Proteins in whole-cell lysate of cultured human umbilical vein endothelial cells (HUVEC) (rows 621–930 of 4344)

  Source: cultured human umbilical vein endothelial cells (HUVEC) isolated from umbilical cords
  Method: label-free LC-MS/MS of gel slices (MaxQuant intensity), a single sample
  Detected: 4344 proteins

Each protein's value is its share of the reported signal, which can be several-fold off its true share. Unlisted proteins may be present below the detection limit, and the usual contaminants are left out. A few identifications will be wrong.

621. IMMT  240 ppm
622. ARF1/ARF3  240 ppm
623. RPS21  240 ppm
624. TMED9  240 ppm
625. EIF6  240 ppm
626. NAPA  240 ppm
627. PSMB6  240 ppm
628. MANF  240 ppm
629. PDLIM4  240 ppm
630. ACOT9  240 ppm
631. FABP5  240 ppm
632. SLC25A6  240 ppm
633. CD44  240 ppm
634. PAFAH1B1  230 ppm
635. RPS23  230 ppm
636. ATP5PB  230 ppm
637. PPP2CB  230 ppm
638. YBX3  230 ppm
639. VASP  230 ppm
640. MAP2K1  230 ppm
641. ELOB  230 ppm
642. JUP  230 ppm
643. KLC1  230 ppm
644. GLG1  230 ppm
645. SULT1B1  230 ppm
646. GSPT1/GSPT2  230 ppm
647. NDUFS1  230 ppm
648. SF3B2  230 ppm
649. RANBP1  230 ppm
650. BASP1  230 ppm
651. RAB32  230 ppm
652. PAK2  220 ppm
653. PSMA2  220 ppm
654. U2AF2  220 ppm
655. COPS4  220 ppm
656. COX4I1  220 ppm
657. RPS10/RPS10P5  220 ppm
658. PTMA  220 ppm
659. MCAM  220 ppm
660. EIF3F  220 ppm
661. APRT  220 ppm
662. LAMB1  220 ppm
663. ADH5  220 ppm
664. PTPN1  220 ppm
665. ABCF2  220 ppm
666. SERPINB6  220 ppm
667. TRAP1  220 ppm
668. FNDC3B  220 ppm
669. GNB2  220 ppm
670. SNAP23  220 ppm
671. RPL34  220 ppm
672. CRTAP  220 ppm
673. CNDP2  210 ppm
674. OLA1  210 ppm
675. ANXA11  210 ppm
676. GSR  210 ppm
677. TWF1  210 ppm
678. XPO1  210 ppm
679. NSFL1C  210 ppm
680. NSF  210 ppm
681. UBE2V1  210 ppm
682. RPS28  210 ppm
683. GBP1  210 ppm
684. MARS1  210 ppm
685. AZGP1  210 ppm
686. AARS1  210 ppm
687. RPS26P11/RPS26  210 ppm
688. TXNL1  210 ppm
689. EIF4G2  210 ppm
690. AIMP1  210 ppm
691. PALLD  210 ppm
692. NEK7  210 ppm
693. EIF3J  210 ppm
694. PSMB4  210 ppm
695. CTNND1  210 ppm
696. ALDH2  210 ppm
697. RBBP4  200 ppm
698. RANBP2  200 ppm
699. TWF2  200 ppm
700. MACROH2A1  200 ppm
701. SRM  200 ppm
702. GJA1  200 ppm
703. CACYBP  200 ppm
704. ADSS2  200 ppm
705. AKR1A1  200 ppm
706. COPS2  200 ppm
707. MOGS  200 ppm
708. HNRNPAB  200 ppm
709. SSBP1  200 ppm
710. AP1G1  200 ppm
711. CAV1  200 ppm
712. CAVIN2  200 ppm
713. TOP1  200 ppm
714. RSL1D1  200 ppm
715. DDX50  200 ppm
716. SARNP  200 ppm
717. PGRMC2  200 ppm
718. EPHA2  200 ppm
719. RHOC  200 ppm
720. PSMD5  200 ppm
721. P4HA2  190 ppm
722. BZW2  190 ppm
723. NAP1L4  190 ppm
724. ANXA7  190 ppm
725. SNRNP70  190 ppm
726. CPNE3  190 ppm
727. MGARP  190 ppm
728. RPL15  190 ppm
729. FXR1  190 ppm
730. API5  190 ppm
731. RALY  190 ppm
732. EIF3G  190 ppm
733. LOXL2  190 ppm
734. G3BP2  190 ppm
735. RNPEP  190 ppm
736. UQCRC2  190 ppm
737. ANPEP  190 ppm
738. ACAT1  190 ppm
739. TMOD3  190 ppm
740. PSAP  190 ppm
741. BTF3  190 ppm
742. IGFBP7  190 ppm
743. FAM114A1  190 ppm
744. EIF3H  190 ppm
745. FERMT3  190 ppm
746. RBM14  190 ppm
747. RPL24  190 ppm
748. FDPS  190 ppm
749. VAPB  190 ppm
750. SUB1  190 ppm
751. PSMB3  190 ppm
752. ARHGAP1  190 ppm
753. CTSD  190 ppm
754. ALCAM  190 ppm
755. P3H1  190 ppm
756. DNAJB11  190 ppm
757. GOT1  190 ppm
758. CARS1  190 ppm
759. EIF4A3  190 ppm
760. PDHB  190 ppm
761. UBAP2L  190 ppm
762. CTSZ  180 ppm
763. SNX3  180 ppm
764. SAR1A  180 ppm
765. EHD2  180 ppm
766. ACOT7  180 ppm
767. UBE2L3  180 ppm
768. HDGF  180 ppm
769. SRPRB  180 ppm
770. OTUB1  180 ppm
771. EIF3M  180 ppm
772. STAT3  180 ppm
773. EFHD2  180 ppm
774. PON1  180 ppm
775. PDLIM3  180 ppm
776. TPM2  180 ppm
777. AKR1B1  180 ppm
778. USP9X  180 ppm
779. UBR4  180 ppm
780. ANXA4  180 ppm
781. AP1M1  180 ppm
782. DLST  180 ppm
783. TMX3  180 ppm
784. P4HA1  180 ppm
785. PRRC2C  180 ppm
786. GMPS  180 ppm
787. PECAM1  180 ppm
788. PYGB  180 ppm
789. LIMS1  170 ppm
790. PDAP1  170 ppm
791. EIF4E  170 ppm
792. MYDGF  170 ppm
793. KPNA2  170 ppm
794. SSR1  170 ppm
795. RPL36AL/RPL36A  170 ppm
796. PRCP  170 ppm
797. PSMD14  170 ppm
798. RPS24  170 ppm
799. PCMT1  170 ppm
800. LUZP1  170 ppm
801. LMAN2  170 ppm
802. SLC3A2  170 ppm
803. NUTF2  170 ppm
804. SBDS  170 ppm
805. SOD1  170 ppm
806. ECHS1  170 ppm
807. TFG  170 ppm
808. ALDH9A1  170 ppm
809. RAI14  170 ppm
810. HINT1  170 ppm
811. ADK  170 ppm
812. GRPEL1  170 ppm
813. UBQLN1  170 ppm
814. BAG3  170 ppm
815. ACAA2  170 ppm
816. ATP1B3  170 ppm
817. MYL1/MYL3  170 ppm
818. C1S  170 ppm
819. SEC24C  170 ppm
820. PSMB7  170 ppm
821. EIF5  170 ppm
822. COMT  170 ppm
823. DPP3  160 ppm
824. TMPO  160 ppm
825. RPS15  160 ppm
826. CORO1B  160 ppm
827. IDH1  160 ppm
828. AGPS  160 ppm
829. JPT1  160 ppm
830. PSMA4  160 ppm
831. FHL1  160 ppm
832. ADSL  160 ppm
833. SPCS2  160 ppm
834. SRSF6  160 ppm
835. DNM2  160 ppm
836. FAM120A  160 ppm
837. ATP6V1B2  160 ppm
838. NAGK  160 ppm
839. REXO2  160 ppm
840. TRIM25  160 ppm
841. CD63  160 ppm
842. VAPA  160 ppm
843. PCYT1A  160 ppm
844. CCN1  160 ppm
845. SDHA  160 ppm
846. AP2M1  160 ppm
847. APCS  160 ppm
848. DYNLL1  160 ppm
849. NUP93  160 ppm
850. CCDC47  160 ppm
851. CEP170  160 ppm
852. SSRP1  160 ppm
853. ALDH1A1  160 ppm
854. FKBP3  160 ppm
855. TES  160 ppm
856. RRAS  160 ppm
857. SARS1  160 ppm
858. SRSF2  160 ppm
859. IPO4  150 ppm
860. JUP  150 ppm
861. SAE1  150 ppm
862. SPARC  150 ppm
863. SUMO2  150 ppm
864. CNN3  150 ppm
865. HRG  150 ppm
866. PFKL  150 ppm
867. PTGS2  150 ppm
868. NASP  150 ppm
869. PTX3  150 ppm
870. PRKAR2A  150 ppm
871. CMPK1  150 ppm
872. AIFM1  150 ppm
873. PGM2  150 ppm
874. RPL36  150 ppm
875. ACOX1  150 ppm
876. NANS  150 ppm
877. PMM2  150 ppm
878. JCHAIN  150 ppm
879. PPP2R2A  150 ppm
880. UBA6  150 ppm
881. IDH3A  150 ppm
882. SRSF3  150 ppm
883. PVR  150 ppm
884. TP53I3  150 ppm
885. DNAJB4  150 ppm
886. NOMO2/NOMO3/NOMO1  150 ppm
887. DBNL  150 ppm
888. RAP1GDS1  150 ppm
889. SEC24D  150 ppm
890. TM9SF3  150 ppm
891. CAB39  150 ppm
892. RAB18  150 ppm
893. CBR1  150 ppm
894. CKAP5  150 ppm
895. MTHFD1L  150 ppm
896. SLITRK5  150 ppm
897. MIF  140 ppm
898. SLC25A24  140 ppm
899. PUF60  140 ppm
900. FLII  140 ppm
901. PDXDC1  140 ppm
902. PFKM  140 ppm
903. SOD2  140 ppm
904. KCTD12  140 ppm
905. CLIP1  140 ppm
906. APEX1  140 ppm
907. STAM2  140 ppm
908. MAPRE2  140 ppm
909. S100A10  140 ppm
910. FBN1  140 ppm
911. COPE  140 ppm
912. HEXB  140 ppm
913. EWSR1  140 ppm
914. HMGA1  140 ppm
915. GET3  140 ppm
916. B2M  140 ppm
917. ERP29  140 ppm
918. ESD  140 ppm
919. SF3A1  140 ppm
920. SNRPA1  140 ppm
921. PSME2  140 ppm
922. UQCRFS1/UQCRFS1P1  140 ppm
923. RBM4/RBM4B  140 ppm
924. NUMA1  140 ppm
925. HMGB2  140 ppm
926. NUDT5  140 ppm
927. HNRNPDL  140 ppm
928. MCM7  140 ppm
929. USP5  140 ppm
930. SCP2  140 ppm